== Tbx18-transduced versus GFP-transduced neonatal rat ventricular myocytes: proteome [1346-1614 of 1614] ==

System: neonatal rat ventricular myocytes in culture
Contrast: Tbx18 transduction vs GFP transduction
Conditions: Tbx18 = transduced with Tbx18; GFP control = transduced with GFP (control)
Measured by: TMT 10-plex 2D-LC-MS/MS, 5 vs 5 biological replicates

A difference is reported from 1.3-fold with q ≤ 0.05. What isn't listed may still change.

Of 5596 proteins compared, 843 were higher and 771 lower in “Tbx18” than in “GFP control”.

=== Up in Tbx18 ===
Wdr43 (WD repeat domain 43): 1.4x, 5/5 agree, q=4e-05; Uxs1 (UDP-glucuronic acid decarboxylase 1): 1.4x, 5/5 agree, q=4e-06; Rnaseh2b (ribonuclease H2 subunit B): 1.4x, 5/5 agree, q=3e-05; Ddx27 (probable ATP-dependent RNA helicase DDX27): 1.4x, 5/5 agree, q=4e-05; Prkci (protein kinase C iota type): 1.4x, 5/5 agree, q=1e-05; Zwint (ZW10 interactor): 1.4x, 5/5 agree, q=4e-06; Tbc1d2b (TBC1 domain family member 2B): 1.4x, 5/5 agree, q=0.0002; Endod1 (rCG31867-like): 1.4x, 5/5 agree, q=0.0002; Ttll12 (tubulin--tyrosine ligase-like protein 12): 1.4x, 5/5 agree, q=4e-06; Nsf (vesicle-fusing ATPase): 1.4x, 5/5 agree, q=2e-06; Adpgk (ADP-dependent glucokinase precursor): 1.4x, 5/5 agree, q=0.0002; Luzp1 (leucine zipper protein 1): 1.4x, 5/5 agree, q=5e-07; Nrk (nik-related protein kinase): 1.4x, 4/5 agree, q=0.01.
Nadk (NAD kinase): 1.4x, 5/5 agree, q=0.002; Isyna1 (inositol-3-phosphate synthase 1): 1.4x, 5/5 agree, q=0.0002; Arhgef1 (rho guanine nucleotide exchange factor 1): 1.4x, 5/5 agree, q=6e-05; Copg1 (coatomer subunit gamma-1): 1.4x, 5/5 agree, q=3e-06; Cdr2l (CG1962-like): 1.4x, 5/5 agree, q=2e-05; LOC103690175 (mKIAA1823 protein-like): 1.4x, 5/5 agree, q=0.0001; Zfp318 (zinc finger protein 318): 1.4x, 5/5 agree, q=7e-05; Pno1 (RNA-binding protein PNO1): 1.4x, 5/5 agree, q=0.0009; Vwf (von Willebrand factor): 1.4x, 5/5 agree, q=0.003; Dkk3 (dickkopf-related protein 3): 1.4x, 5/5 agree, q=2e-05; Sema3c (semaphorin-3C precursor): 1.4x, 5/5 agree, q=0.01; Ssc5d (soluble scavenger receptor cysteine-rich domain-containing protein SSC5D precursor): 1.4x, 5/5 agree, q=0.0002; Cd34 (hematopoietic progenitor cell antigen CD34 precursor): 1.4x, 5/5 agree, q=0.02.
H2afy2 (H2A histone family, member Y2): 1.4x, 5/5 agree, q=0.001; Fam3c (protein FAM3C precursor): 1.4x, 5/5 agree, q=4e-05; Nckap1 (nck-associated protein 1): 1.4x, 5/5 agree, q=1e-06; Fv1 (Friend virus susceptibility 1): 1.4x, 5/5 agree, q=0.0002; Larp1 (la related protein): 1.4x, 5/5 agree, q=4e-06; Yae1d1 (uncharacterized protein LOC306994): 1.4x, 5/5 agree, q=0.0001; Mid1 (midline-1): 1.4x, 5/5 agree, q=7e-05; Pnpla6 (hypothetical protein): 1.4x, 5/5 agree, q=3e-06; Aoc3 (membrane primary amine oxidase): 1.4x, 5/5 agree, q=0.0006; Stt3a (dolichyl-diphosphooligosaccharide--protein glycosyltransferase subunit STT3A): 1.4x, 5/5 agree, q=3e-05; Rrp9 (U3 small nucleolar RNA-interacting protein 2): 1.3x, 5/5 agree, q=0.0002; Nectin2 (poliovirus receptor-related protein 2 precursor): 1.3x, 5/5 agree, q=0.003; Phgdh (D-3-phosphoglycerate dehydrogenase): 1.3x, 5/5 agree, q=0.003.
Atg7 (ubiquitin-like modifier-activating enzyme ATG7): 1.3x, 5/5 agree, q=1e-05; Ggcx (vitamin K-dependent gamma-carboxylase): 1.3x, 5/5 agree, q=0.0005; 166091431 (septin-7 isoform b): 1.3x, 5/5 agree, q=4e-06; Xrcc6 (thyroid autoantigen): 1.3x, 5/5 agree, q=7e-06; Ddx18 (ATP-dependent RNA helicase DDX18): 1.3x, 5/5 agree, q=4e-06; Pea15 (astrocytic phosphoprotein PEA-15): 1.3x, 5/5 agree, q=7e-06; Nxn (nucleoredoxin): 1.3x, 5/5 agree, q=0.0003; Map4k3 (mitogen-activated protein kinase kinase kinase kinase 3): 1.3x, 5/5 agree, q=0.0002; Sec61b (protein transport protein Sec61 subunit beta): 1.3x, 5/5 agree, q=0.0001; Capn2 (calpain-2 catalytic subunit precursor): 1.3x, 5/5 agree, q=9e-06; Atp7a (copper-transporting ATPase 1): 1.3x, 5/5 agree, q=3e-05; Rgcc (regulator of cell cycle RGCC): 1.3x, 5/5 agree, q=0.0002; Zc2hc1a (uncharacterized protein LOC310244): 1.3x, 5/5 agree, q=2e-05.
Anxa6 (annexin A6): 1.3x, 5/5 agree, q=2e-06; Nradd (death domain-containing membrane protein NRADD): 1.3x, 5/5 agree, q=0.0008; Ubac2 (ubiquitin-associated domain-containing protein 2): 1.3x, 5/5 agree, q=0.006; Cdc23 (cell division cycle protein 23 homolog): 1.3x, 5/5 agree, q=9e-06; RGD1309995 (similar to CG13957-PA): 1.3x, 5/5 agree, q=1e-05; Tmx1 (thioredoxin-related transmembrane protein 1 precursor): 1.3x, 5/5 agree, q=8e-06; Utp4 (cirhin): 1.3x, 5/5 agree, q=7e-05; Smpdl3b (acid sphingomyelinase-like phosphodiesterase 3b precursor): 1.3x, 5/5 agree, q=5e-05; Txndc5 (rCG43947-like): 1.3x, 5/5 agree, q=0.0002; Ddx56 (probable ATP-dependent RNA helicase DDX56): 1.3x, 5/5 agree, q=0.004; Scyl1 (N-terminal kinase-like protein): 1.3x, 5/5 agree, q=9e-06; Ubn1 (ubinuclein-1): 1.3x, 5/5 agree, q=0.0009; Cad (CAD protein): 1.3x, 5/5 agree, q=1e-05.
Tmem230 (UPF0414 transmembrane protein C20orf30 homolog): 1.3x, 5/5 agree, q=8e-05; RGD1564420 (hypothetical protein): 1.3x, 5/5 agree, q=1e-05; Snx7 (sorting nexin-7): 1.3x, 5/5 agree, q=8e-06; Nfxl1 (nuclear transcription factor, X-box binding-like 1): 1.3x, 5/5 agree, q=2e-05; Agpat1 (1-acyl-sn-glycerol-3-phosphate acyltransferase alpha): 1.3x, 5/5 agree, q=0.0003; Rab5c (ras-related protein Rab-5C): 1.3x, 5/5 agree, q=5e-06; Dnajc10 (dnaJ homolog subfamily C member 10 precursor): 1.3x, 5/5 agree, q=9e-06; Dusp3 (dual specificity phosphatase 3): 1.3x, 5/5 agree, q=6e-05; Kdsr (3-ketodihydrosphingosine reductase): 1.3x, 5/5 agree, q=4e-05; Snx18 (sorting nexin-18): 1.3x, 5/5 agree, q=0.0001; Ercc6l (similar to SNF2/RAD54 family protein): 1.3x, 5/5 agree, q=0.0002; Ppp1r9b (neurabin-2): 1.3x, 5/5 agree, q=0.004; Ints10 (integrator complex subunit 10): 1.3x, 5/5 agree, q=0.0004.
Slc44a1 (choline transporter-like protein 1 isoform 1): 1.3x, 5/5 agree, q=0.006; Cpne1 (copine I): 1.3x, 5/5 agree, q=0.0009; Dicer1 (dicer 1, ribonuclease type III): 1.3x, 5/5 agree, q=0.0006; Ddx24 (ATP-dependent RNA helicase DDX24): 1.3x, 5/5 agree, q=0.0006; Dtymk (thymidylate kinase): 1.3x, 5/5 agree, q=3e-05; Lig1 (DNA ligase 1 isoform 1): 1.3x, 5/5 agree, q=0.004; Vwa5a (von Willebrand factor A domain-containing protein 5A): 1.3x, 5/5 agree, q=0.0007; LOC688637 (rCG49579-like): 1.3x, 5/5 agree, q=4e-05; Tor1aip1 (torsin-1A-interacting protein 1): 1.3x, 5/5 agree, q=7e-05; Clmp (CXADR-like membrane protein precursor): 1.3x, 5/5 agree, q=0.0003; Bcr (breakpoint cluster region): 1.3x, 5/5 agree, q=5e-05; 62078797 (septin-10): 1.3x, 5/5 agree, q=0.0001; Pla2g15 (group XV phospholipase A2 precursor): 1.3x, 5/5 agree, q=0.0008.
LOC103692475 (UPF0585 protein C16orf13 homolog): 1.3x, 5/5 agree, q=0.0003; Rras (ras-related protein R-Ras): 1.3x, 5/5 agree, q=8e-05; Nfkb2 (nuclear factor NF-kappa-B p100 subunit): 1.3x, 5/5 agree, q=2e-05; Ipo9 (importin-9): 1.3x, 5/5 agree, q=4e-06; Parp3 (poly): 1.3x, 5/5 agree, q=4e-05; Utp3 (something about silencing protein 10): 1.3x, 5/5 agree, q=0.004; Cd3eap (DNA-directed RNA polymerase I subunit RPA34): 1.3x, 5/5 agree, q=0.01; Tmem120a (transmembrane protein 120A): 1.3x, 5/5 agree, q=5e-06; Pofut1 (GDP-fucose protein O-fucosyltransferase 1 precursor): 1.3x, 5/5 agree, q=0.0001; Surf6 (surfeit locus protein 6): 1.3x, 5/5 agree, q=0.0005; Cdk7 (cyclin-dependent kinase 7): 1.3x, 5/5 agree, q=0.001; Sorbs3 (vinexin): 1.3x, 5/5 agree, q=6e-05; Supt16h (FACT complex subunit SPT16): 1.3x, 5/5 agree, q=3e-06.
Maged1 (melanoma-associated antigen D1): 1.3x, 5/5 agree, q=3e-05; Pdxdc1 (pyridoxal-dependent decarboxylase domain-containing protein 1): 1.3x, 5/5 agree, q=2e-05; Pitpnm1 (membrane-associated phosphatidylinositol transfer protein 1): 1.3x, 5/5 agree, q=0.0001; Arl3 (ADP-ribosylation factor-like protein 3): 1.3x, 5/5 agree, q=2e-05; Nars (asparaginyl-tRNA synthetase, cytoplasmic isoform 1): 1.3x, 5/5 agree, q=5e-05; Cndp2 (cytosolic non-specific dipeptidase): 1.3x, 5/5 agree, q=1e-05; Cd276 (CD276 antigen precursor): 1.3x, 5/5 agree, q=0.0005; Obfc1 (CST complex subunit STN1): 1.3x, 5/5 agree, q=6e-05; Rab3gap2 (rab3 GTPase-activating protein non-catalytic subunit): 1.3x, 5/5 agree, q=5e-06; Shmt1 (serine hydroxymethyltransferase, cytosolic): 1.3x, 5/5 agree, q=2e-05; Sh3gl1 (endophilin-A2): 1.3x, 5/5 agree, q=9e-05; Pigq (phosphatidylinositol N-acetylglucosaminyltransferase subunit Q): 1.3x, 5/5 agree, q=0.0002; Slc9a3r2 (Na(+)/H(+) exchange regulatory cofactor NHE-RF2): 1.3x, 5/5 agree, q=3e-05.
Galk1 (galactokinase): 1.3x, 5/5 agree, q=7e-06; Clptm1l (cleft lip and palate transmembrane protein 1-like protein): 1.3x, 5/5 agree, q=3e-06; Arhgap17 (rho GTPase-activating protein 17): 1.3x, 5/5 agree, q=2e-06; Dimt1 (probable dimethyladenosine transferase): 1.3x, 5/5 agree, q=0.0005; Tmem165 (transmembrane protein 165 precursor): 1.3x, 5/5 agree, q=4e-05; Armcx1 (armadillo repeat-containing X-linked protein 1): 1.3x, 5/5 agree, q=2e-05; Pgpep1 (pyroglutamyl-peptidase 1): 1.3x, 5/5 agree, q=0.0008; Pald1 (paladin): 1.3x, 5/5 agree, q=0.0003; Gtf2e2 (general transcription factor II E, polypeptide 2 (beta subunit)): 1.3x, 5/5 agree, q=8e-06; Pafah1b3 (platelet-activating factor acetylhydrolase IB subunit gamma): 1.3x, 5/5 agree, q=7e-05; Rap1b (ras-related protein Rap-1b precursor): 1.3x, 5/5 agree, q=0.0002; Slc12a9 (solute carrier family 12 member 9): 1.3x, 5/5 agree, q=0.002; Wdfy1 (WD repeat and FYVE domain containing 1): 1.3x, 5/5 agree, q=0.0002.
Dtd2 (uncharacterized protein LOC366619): 1.3x, 5/5 agree, q=0.001; Arhgef2 (rho guanine nucleotide exchange factor 2): 1.3x, 5/5 agree, q=6e-06; Hmox1 (heme oxygenase 1): 1.3x, 5/5 agree, q=0.04; Rab8b (ras-related protein Rab-8B): 1.3x, 5/5 agree, q=0.002; Acap2 (arf-GAP with coiled-coil, ANK repeat and PH domain-containing protein 2): 1.3x, 5/5 agree, q=0.0001; Srgap2 (SLIT-ROBO Rho GTPase-activating protein 2): 1.3x, 5/5 agree, q=0.002; Rhog (rho-related GTP-binding protein RhoG): 1.3x, 5/5 agree, q=5e-05; Itga1 (integrin alpha-1 precursor): 1.3x, 5/5 agree, q=0.003; Fxr1 (fragile X mental retardation syndrome-related protein 1): 1.3x, 5/5 agree, q=0.0001; Sdc4 (syndecan-4 precursor): 1.3x, 5/5 agree, q=5e-05; Ano8 (anoctamin 8): 1.3x, 5/5 agree, q=0.03; Ccdc6 (Coiled-coil domain-containing protein 6-like): 1.3x, 5/5 agree, q=0.0001; Zfp259 (zinc finger protein ZPR1): 1.3x, 5/5 agree, q=0.0001.
Sik3 (similar to KIAA0999 protein): 1.3x, 5/5 agree, q=0.001; Pgap1 (GPI inositol-deacylase): 1.3x, 5/5 agree, q=7e-05; Tln1 (talin-1): 1.3x, 5/5 agree, q=4e-06; Kif2a (kinesin family member 2A isoform 2): 1.3x, 5/5 agree, q=3e-05; LOC498154 (uncharacterized protein C7orf50 homolog): 1.3x, 5/5 agree, q=0.003; App (amyloid beta A4 protein precursor): 1.3x, 5/5 agree, q=2e-05; Ftsj3 (putative rRNA methyltransferase 3): 1.3x, 5/5 agree, q=3e-05; Ltbp4 (latent transforming growth factor beta binding protein 4 precursor): 1.3x, 5/5 agree, q=0.0001; Hdlbp (vigilin): 1.3x, 5/5 agree, q=7e-05; Ccdc137 (coiled-coil domain containing 137): 1.3x, 4/5 agree, q=0.02; Npm3 (nucleoplasmin 3-like): 1.3x, 5/5 agree, q=0.0002; Slc38a10 (solute carrier family 38, member 10 isoform 2): 1.3x, 5/5 agree, q=0.004; Ampd2 (AMP deaminase 2): 1.3x, 5/5 agree, q=4e-05.
Cc2d1b (coiled-coil and C2 domain containing 1B): 1.3x, 5/5 agree, q=2e-05; Tgfb1i1 (transforming growth factor beta-1-induced transcript 1 protein): 1.3x, 5/5 agree, q=4e-05; Extl2 (exostosin-like 2): 1.3x, 5/5 agree, q=0.0001; Fasn (fatty acid synthase): 1.3x, 5/5 agree, q=0.0001; Myh7 (myosin-7): 1.3x, 5/5 agree, q=0.001; Slc7a5 (large neutral amino acids transporter small subunit 1): 1.3x, 5/5 agree, q=0.001; 16924010 (septin-2): 1.3x, 5/5 agree, q=3e-05; Sntb2 (syntrophin, beta 2): 1.3x, 5/5 agree, q=3e-05; Scpep1 (retinoid-inducible serine carboxypeptidase precursor): 1.3x, 5/5 agree, q=0.002; Znfx1 (NFX1-type zinc finger-containing protein 1): 1.3x, 5/5 agree, q=0.002; Far1 (fatty acyl-CoA reductase 1): 1.3x, 5/5 agree, q=0.0001; Atm (serine-protein kinase ATM): 1.3x, 5/5 agree, q=0.0003; Palm (paralemmin-1): 1.3x, 5/5 agree, q=6e-05.
Cmtr1 (cap-specific mRNA (nucleoside-2'-O-)-methyltransferase 1): 1.3x, 5/5 agree, q=0.0002.

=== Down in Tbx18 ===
Atp5d (ATP synthase subunit delta, mitochondrial precursor): 1.3x, 5/5 agree, q=2e-05; Wfs1 (wolframin): 1.3x, 5/5 agree, q=0.001; Sod2 (superoxide dismutase): 1.3x, 5/5 agree, q=2e-06; Mrpl50 (39S ribosomal protein L50, mitochondrial): 1.3x, 5/5 agree, q=3e-05; Mapre2 (microtubule-associated protein RP/EB family member 2): 1.3x, 5/5 agree, q=4e-05; Ppcs (phosphopantothenate--cysteine ligase): 1.3x, 5/5 agree, q=9e-06; Vapa (vesicle-associated membrane protein-associated protein A): 1.3x, 5/5 agree, q=4e-06; Scrn3 (secernin-3): 1.3x, 5/5 agree, q=0.0004; Nfib (nuclear factor 1 B-type): 1.3x, 5/5 agree, q=0.0001; Dffa (DNA fragmentation factor subunit alpha): 1.3x, 5/5 agree, q=0.0006; Slc30a9 (zinc transporter 9): 1.3x, 5/5 agree, q=1e-05; Hsd17b4 (peroxisomal multifunctional enzyme type 2): 1.3x, 5/5 agree, q=2e-06; Nkx2-5 (homeobox protein Nkx-2.5): 1.3x, 5/5 agree, q=0.002; Pkia (cAMP-dependent protein kinase inhibitor alpha): 1.3x, 5/5 agree, q=0.01; Smyd2 (N-lysine methyltransferase SMYD2): 1.3x, 5/5 agree, q=4e-05; Echdc3 (enoyl-CoA hydratase domain-containing protein 3, mitochondrial precursor): 1.3x, 5/5 agree, q=0.0001; Herpud1 (homocysteine-responsive endoplasmic reticulum-resident ubiquitin-like domain member 1 protein): 1.3x, 5/5 agree, q=0.003; Cdh2 (cadherin-2 precursor): 1.3x, 5/5 agree, q=0.0001; Pcbd2 (similar to dimerization cofactor of hepatocyte nuclear factor 1 (HNF1) from muscle): 1.3x, 5/5 agree, q=0.0002; Cluh (similar to mKIAA0664 protein): 1.3x, 5/5 agree, q=5e-06; Coq6 (ubiquinone biosynthesis monooxygenase COQ6 precursor): 1.3x, 5/5 agree, q=3e-05.
Ech1 (delta(3,5)-Delta(2,4)-dienoyl-CoA isomerase, mitochondrial precursor): 1.3x, 5/5 agree, q=3e-05; Cdkn1b (cyclin-dependent kinase inhibitor 1B): 1.3x, 5/5 agree, q=0.0008; Egln1 (egl nine homolog 1): 1.3x, 5/5 agree, q=0.0003; Hadhb (trifunctional enzyme subunit beta, mitochondrial precursor): 1.3x, 5/5 agree, q=3e-06; Eci1 (enoyl-CoA delta isomerase 1, mitochondrial precursor): 1.3x, 5/5 agree, q=4e-06; Ufm1 (ubiquitin-fold modifier 1 precursor): 1.3x, 5/5 agree, q=5e-05; Fahd1 (acylpyruvase FAHD1, mitochondrial): 1.3x, 5/5 agree, q=0.0001; Pebp1 (phosphatidylethanolamine-binding protein 1): 1.3x, 5/5 agree, q=0.0003; Anp32a (acidic leucine-rich nuclear phosphoprotein 32 family member A): 1.3x, 5/5 agree, q=2e-05; Nap1l4 (nucleosome assembly protein 1-like 4): 1.3x, 5/5 agree, q=2e-05; Nme2 (nucleoside diphosphate kinase B): 1.3x, 5/5 agree, q=3e-05; Adsl (adenylosuccinate lyase): 1.3x, 5/5 agree, q=1e-05; Pccb (propionyl-CoA carboxylase beta chain, mitochondrial precursor): 1.3x, 5/5 agree, q=2e-05; Acadvl (very long-chain specific acyl-CoA dehydrogenase, mitochondrial precursor): 1.3x, 5/5 agree, q=3e-06; Ralgapa2 (similar to CG5521-PA): 1.3x, 5/5 agree, q=0.0006; Pdha1 (pyruvate dehydrogenase E1 component subunit alpha, somatic form, mitochondrial precursor): 1.3x, 5/5 agree, q=9e-07; Ppat (amidophosphoribosyltransferase precursor): 1.3x, 5/5 agree, q=8e-05; Letm1 (LETM1 and EF-hand domain-containing protein 1, mitochondrial precursor): 1.3x, 5/5 agree, q=1e-05; Pank1 (pantothenate kinase 1): 1.3x, 5/5 agree, q=0.0002; Mpp6 (MAGUK p55 subfamily member 6): 1.3x, 5/5 agree, q=5e-06; Cpeb4 (cytoplasmic polyadenylation element-binding protein 4): 1.3x, 5/5 agree, q=0.0008.
Cpt2 (carnitine O-palmitoyltransferase 2, mitochondrial precursor): 1.3x, 5/5 agree, q=3e-06; Bves (blood vessel epicardial substance): 1.3x, 5/5 agree, q=3e-05; Smtnl2 (smoothelin-like protein 2): 1.3x, 5/5 agree, q=0.0001; Tfrc (transferrin receptor protein 1): 1.3x, 5/5 agree, q=3e-05; Nudt15 (probable 7,8-dihydro-8-oxoguanine triphosphatase NUDT15): 1.3x, 5/5 agree, q=0.003; Got2 (aspartate aminotransferase, mitochondrial): 1.3x, 5/5 agree, q=1e-05; Ndufb6 (NADH dehydrogenase [ubiquinone] 1 beta subcomplex subunit 6): 1.3x, 5/5 agree, q=2e-05; Ssbp1 (single-stranded DNA-binding protein, mitochondrial precursor): 1.3x, 5/5 agree, q=5e-06; Adgrl2 (latrophilin-2 isoform 2 precursor): 1.3x, 5/5 agree, q=6e-05; MGC94207 (UPF0598 protein C8orf82 homolog): 1.3x, 5/5 agree, q=2e-05; Timm21 (mitochondrial import inner membrane translocase subunit Tim21 precursor): 1.3x, 5/5 agree, q=1e-05; Ppp2r1a (serine/threonine-protein phosphatase 2A 65 kDa regulatory subunit A alpha isoform): 1.3x, 5/5 agree, q=3e-06; Ndufs1 (NADH-ubiquinone oxidoreductase 75 kDa subunit, mitochondrial precursor): 1.3x, 5/5 agree, q=4e-06; Ank1 (ankyrin-1): 1.3x, 5/5 agree, q=0.0001; Dld (dihydrolipoyl dehydrogenase, mitochondrial precursor): 1.3x, 5/5 agree, q=3e-06; Arl6ip5 (PRA1 family protein 3): 1.3x, 5/5 agree, q=0.0001; Lamc2 (laminin, gamma 2 precursor): 1.3x, 5/5 agree, q=0.0006; Hspe1 (10 kDa heat shock protein, mitochondrial): 1.3x, 5/5 agree, q=2e-05; Ndufb10 (NADH dehydrogenase [ubiquinone] 1 beta subcomplex subunit 10): 1.3x, 5/5 agree, q=1e-06; Wnk2 (serine/threonine-protein kinase WNK2): 1.3x, 5/5 agree, q=0.002; Tmem38a (trimeric intracellular cation channel type A): 1.3x, 5/5 agree, q=3e-05.
Obscn (obscurin, cytoskeletal calmodulin and titin-interacting RhoGEF): 1.3x, 5/5 agree, q=0.0003; Grcc10 (uncharacterized protein LOC100362005): 1.3x, 5/5 agree, q=2e-05; Dlat (dihydrolipoyllysine-residue acetyltransferase component of pyruvate dehydrogenase complex, mitochondrial): 1.3x, 5/5 agree, q=6e-06; Ctnna3 (similar to catenin alpha 3): 1.3x, 5/5 agree, q=0.0003; Timm10b (mitochondrial import inner membrane translocase subunit Tim9 B): 1.3x, 5/5 agree, q=0.0001; 293340890 (rCG63619-like): 1.3x, 5/5 agree, q=0.0005; Tollip (toll-interacting protein): 1.3x, 5/5 agree, q=4e-05; Cacna1g (voltage-dependent T-type calcium channel subunit alpha-1G): 1.3x, 5/5 agree, q=0.0002; Tnnc1 (troponin C, slow skeletal and cardiac muscles): 1.3x, 4/5 agree, q=0.01; mrpl24 (39S ribosomal protein L24, mitochondrial precursor): 1.3x, 5/5 agree, q=4e-06; Mrps11 (28S ribosomal protein S11, mitochondrial): 1.3x, 5/5 agree, q=0.0006; Slc25a40 (solute carrier family 25 member 40): 1.3x, 5/5 agree, q=3e-05; Mkrn2 (probable E3 ubiquitin-protein ligase makorin-2): 1.3x, 5/5 agree, q=0.0007; Cox18 (mitochondrial inner membrane protein COX18): 1.3x, 5/5 agree, q=2e-05; Cpped1 (calcineurin-like phosphoesterase domain-containing protein 1): 1.3x, 5/5 agree, q=0.0001; Esrra (steroid hormone receptor ERR1): 1.3x, 5/5 agree, q=0.0005; Adcy6 (adenylate cyclase type 6): 1.3x, 5/5 agree, q=0.0001; Dennd5b (DENN/MADD domain containing 5B-like): 1.3x, 5/5 agree, q=0.0004; 293347516 (acyl-CoA thioesterase 11-like): 1.3x, 5/5 agree, q=0.0005; Ybx2 (Y box binding protein 2): 1.3x, 5/5 agree, q=0.0004; Gatb (PET112-like (yeast)): 1.3x, 5/5 agree, q=1e-05.
Dsg2 (desmoglein 2): 1.3x, 5/5 agree, q=0.0002; Abhd14b (abhydrolase domain-containing protein 14B): 1.3x, 5/5 agree, q=0.0001; Cst3 (cystatin-C precursor): 1.3x, 5/5 agree, q=0.0005; Mypn (myopalladin): 1.3x, 5/5 agree, q=4e-05; Myl3 (myosin light chain 3): 1.3x, 5/5 agree, q=7e-05; Mul1 (mitochondrial ubiquitin ligase activator of NFKB 1): 1.3x, 5/5 agree, q=4e-06; Apool (apolipoprotein O-like): 1.3x, 5/5 agree, q=3e-05; Kank1 (ankyrin repeat domain 15): 1.3x, 5/5 agree, q=2e-05; Clpx (ATP-dependent Clp protease ATP-binding subunit clpX-like, mitochondrial precursor): 1.3x, 5/5 agree, q=2e-05; Asap2 (ArfGAP with SH3 domain, ankyrin repeat and PH domain 2): 1.3x, 5/5 agree, q=1e-06; Metap1d (methionine aminopeptidase 1D, mitochondrial): 1.3x, 5/5 agree, q=0.0003; Cox7a2l (cytochrome c oxidase subunit VIIa polypeptide 2 like): 1.3x, 5/5 agree, q=7e-05; Pdpr (pyruvate dehydrogenase phosphatase regulatory subunit, mitochondrial): 1.3x, 5/5 agree, q=3e-05; Ganc (neutral alpha-glucosidase C): 1.3x, 5/5 agree, q=0.0002; Mrps15 (28S ribosomal protein S15, mitochondrial): 1.3x, 5/5 agree, q=0.0002.